## Cavia porcellus Eif4b RRM domain-containing protein

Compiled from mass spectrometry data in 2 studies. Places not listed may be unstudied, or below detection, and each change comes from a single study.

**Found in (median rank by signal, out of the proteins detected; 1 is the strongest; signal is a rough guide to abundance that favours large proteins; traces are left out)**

- sclera	#480 of 6100 (1 study)
- retina	#540 of 6600 (1 study)
- choroid	#740 of 6700 (1 study)

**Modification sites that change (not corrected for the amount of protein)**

- S424 phosphorylation (XP_013014613.1): left ventricle free wall of guinea pig hearts; SB p38 inhibitor treatment vs no inhibitor, both in aortic constriction plus isoproterenol heart failure: 1.6-fold lower (n=4)
- S452 phosphorylation (XP_013014613.1): left ventricle free wall of guinea pig hearts; aortic constriction plus isoproterenol heart failure vs sham control: 1.3-fold higher (n=4)
- S511 phosphorylation (XP_013014613.1): left ventricle free wall of guinea pig hearts; aortic constriction plus isoproterenol heart failure vs sham control: 1.3-fold higher (n=4)